== AHCY, Adenosylhomocysteinase in Canis lupus ==

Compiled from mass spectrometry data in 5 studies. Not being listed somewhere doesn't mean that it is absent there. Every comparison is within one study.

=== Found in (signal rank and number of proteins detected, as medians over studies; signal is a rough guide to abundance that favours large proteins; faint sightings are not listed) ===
- mammary tumor; no. 230 of 2000 (1 study)
- endothelial colony-forming cells; no. 590 of 7200 (1 study)
- SI-6 cells (Canis lupus familiaris with Influenza A virus); no. 580 of 1300 (1 study)
- MDCK cells (Canis lupus familiaris with Influenza A virus); no. 900 of 1300 (1 study)

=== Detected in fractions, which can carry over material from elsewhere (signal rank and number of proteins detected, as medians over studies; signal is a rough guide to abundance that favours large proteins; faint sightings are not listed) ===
- cecum, mucus; no. 200 of 2700 (1 study)
- proximal colon, mucus; no. 260 of 3200 (1 study)
- distal colon, mucus; no. 270 of 3600 (1 study)
- duodenum, mucus; no. 270 of 3300 (1 study)
- ileum, mucus; no. 270 of 3100 (1 study)
- jejunum, mucus; no. 300 of 3500 (1 study)
- dog uterine stromal cells, extracellular vesicles; no. 620 of 2200 (1 study)